== Anionic phospholipids and gangliosides in mildly diseased bicuspid aortic valve tissue from men ==

Valves with two leaflets instead of three were removed from male patients undergoing replacement for severe aortic stenosis, and their mildly diseased regions were dissected out. A targeted LC-SRM assay in negative ion mode, calibrated with class-matched internal standards, measured a panel of anionic glycerophospholipids, cardiolipins and GM3 gangliosides.

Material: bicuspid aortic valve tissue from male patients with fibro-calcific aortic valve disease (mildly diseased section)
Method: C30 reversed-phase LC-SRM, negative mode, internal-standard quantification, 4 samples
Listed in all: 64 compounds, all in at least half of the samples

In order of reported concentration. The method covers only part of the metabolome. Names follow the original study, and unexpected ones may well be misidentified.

{"name": "PS 18:0_18:1", "detected_in": "4/4"}
{"name": "PI 18:0_20:4", "detected_in": "4/4"}
{"name": "PS 18:0_20:4", "detected_in": "4/4"}
{"name": "PS 18:0_22:4", "detected_in": "4/4"}
{"name": "PS 18:0_22:6", "detected_in": "4/4"}
{"name": "PS 18:0_22:5", "detected_in": "4/4"}
{"name": "PS 18:0_20:3", "detected_in": "4/4"}
{"name": "PI 18:1_20:4", "detected_in": "4/4"}
{"name": "PI 16:0_20:4", "detected_in": "4/4"}
{"name": "PS 18:0_18:2", "detected_in": "4/4"}
{"name": "PS 18:1_20:1", "detected_in": "4/4"}
{"name": "PI 18:0_18:1", "detected_in": "4/4"}
{"name": "PI 16:0_18:1", "detected_in": "4/4"}
{"name": "GM3 42:2;O2", "detected_in": "4/4"}
{"name": "GM3 42:1;O2", "detected_in": "4/4"}
{"name": "PS 18:1_22:1", "detected_in": "4/4"}
{"name": "PI 18:1_18:1", "detected_in": "4/4"}
{"name": "PS 16:0_18:1", "detected_in": "4/4"}
{"name": "PI 18:0_20:3", "detected_in": "4/4"}
{"name": "CL 72:8", "detected_in": "4/4"}
{"name": "PG 18:1_18:1", "detected_in": "4/4"}
{"name": "PI 18:0_22:4", "detected_in": "4/4"}
{"name": "PS 16:0_18:0", "detected_in": "4/4"}
{"name": "GM3 18:1;O2/16:0", "detected_in": "4/4"}
{"name": "CL 72:7", "detected_in": "4/4"}
{"name": "PI 16:0_18:2", "detected_in": "4/4"}
{"name": "PI 18:0_22:5", "detected_in": "4/4"}
{"name": "GM3 40:1;O2", "detected_in": "4/4"}
{"name": "PG 16:0_18:1", "detected_in": "4/4"}
{"name": "CL 72:6", "detected_in": "4/4"}
{"name": "PI 17:0_20:4", "detected_in": "4/4"}
{"name": "PG 18:1_20:4", "detected_in": "4/4"}
{"name": "GM3 18:1;O2/18:0", "detected_in": "4/4"}
{"name": "PI 18:0_22:6", "detected_in": "4/4"}
{"name": "GM3 41:1;O2", "detected_in": "4/4"}
{"name": "PG 18:1_22:5", "detected_in": "4/4"}
{"name": "PI 16:0_16:0", "detected_in": "4/4"}
{"name": "PG 18:1_22:6", "detected_in": "4/4"}
{"name": "CL 74:10", "detected_in": "4/4"}
{"name": "PI 16:0_16:1", "detected_in": "4/4"}
{"name": "PG 18:1_22:4", "detected_in": "4/4"}
{"name": "GM3 38:1;O2", "detected_in": "4/4"}
{"name": "PG 18:2_22:6", "detected_in": "4/4"}
{"name": "CL 70:7", "detected_in": "4/4"}
{"name": "GM3 40:2;O2", "detected_in": "4/4"}
{"name": "GM3 44:2;O2", "detected_in": "4/4"}
{"name": "PI 16:0_22:6", "detected_in": "4/4"}
{"name": "LPI 18:0", "detected_in": "4/4"}
{"name": "PI 20:4_20:4", "detected_in": "4/4"}
{"name": "LPS 18:0", "detected_in": "4/4"}
{"name": "GM3 44:1;O2", "detected_in": "4/4"}
{"name": "PG 20:4_20:4", "detected_in": "4/4"}
{"name": "PI 17:0_18:2", "detected_in": "4/4"}
{"name": "GM3 40:0;O2", "detected_in": "4/4"}
{"name": "GM3 36:2;O2", "detected_in": "4/4"}
{"name": "GM3 39:1;O2", "detected_in": "4/4"}
{"name": "GM3 34:2;O2", "detected_in": "4/4"}
{"name": "GM3 34:0;O2", "detected_in": "4/4"}
{"name": "LPS 18:1", "detected_in": "4/4"}
{"name": "GM3 38:2;O2", "detected_in": "4/4"}
{"name": "LPI 18:1", "detected_in": "4/4"}
{"name": "LPI 20:4", "detected_in": "4/4"}
{"name": "GM3 36:0;O2", "detected_in": "3/4"}
{"name": "LPS 20:4", "detected_in": "4/4"}

PS 18:0_18:1 and PI 18:0_20:4 are the two largest species. GM3 42:2;O2 and GM3 42:1;O2, gangliosides whose very long acyl chain is typical of ceramide synthase 2 products, rank just below the main PS and PI species.